Effect of Src inhibitor 3 on the LYN proximity interactome in human Flp-In T-REx 293 cells

LYN fused to miniTurbo was expressed in HEK293-derived cells and treated for one hour with Src inhibitor 3 (156 nM) or DMSO, with biotin present during that hour, before streptavidin capture of labelled neighbours. Src inhibitor 3 is a kinase inhibitor that the study reports to trigger rapid degradation of LYN through the ubiquitin ligases CBL and CBL-B. Comparing treated with vehicle cells shows which neighbours gain or lose proximity to the kinase on drug exposure.

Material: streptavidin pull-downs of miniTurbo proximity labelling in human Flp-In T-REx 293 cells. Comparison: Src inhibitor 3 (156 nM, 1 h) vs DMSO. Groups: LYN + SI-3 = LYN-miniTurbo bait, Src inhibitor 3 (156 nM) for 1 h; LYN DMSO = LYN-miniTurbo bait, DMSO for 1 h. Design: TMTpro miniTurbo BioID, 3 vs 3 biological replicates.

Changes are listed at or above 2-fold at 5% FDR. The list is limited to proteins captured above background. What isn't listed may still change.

Of 2906 proteins tested, 16 were higher and 1 lower in “LYN + SI-3” than in “LYN DMSO”.

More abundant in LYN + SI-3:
FYN: 4.7x; ASAP1: 4.3x; WASL: 4x; EPN2: 4x; WIPF2: 3.9x; PICALM: 3.6x; PEAK1: 3.2x; TRAPPC9: 3.1x; ASAP2: 2.9x; PARD3B: 2.8x.
PARD3: 2.5x; ARAP2: 2.4x; DOK1: 2.3x; RAPH1: 2.2x; ZFYVE9: 2.2x; PAG1: 2.1x.

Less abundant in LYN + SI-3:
CDC42EP3: 2.1x.

Proteins that gain proximity include the Src-family kinase FYN, the CSK-recruiting adaptor PAG1, DOK1, actin-nucleation factors WASL and WIPF2, and the endocytic adaptors EPN2 and PICALM. The bait itself is lower after treatment, consistent with the compound destabilising LYN, so shifts are measured against a shrinking bait.